Chaetomium thermophilum NUP159, Nucleoporin NUP159

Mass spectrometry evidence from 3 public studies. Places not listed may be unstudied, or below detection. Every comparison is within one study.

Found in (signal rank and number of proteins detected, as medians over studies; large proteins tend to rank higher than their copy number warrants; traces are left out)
• mycelium [rank 700 of 3700 (1 study)]
• cultured cells [rank 1100 of 5000 (1 study)]

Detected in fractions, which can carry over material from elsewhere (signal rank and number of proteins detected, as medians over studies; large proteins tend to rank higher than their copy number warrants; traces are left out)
• cultured cells, high-molecular-weight SEC fractions [rank 640 of 3000 (1 study)]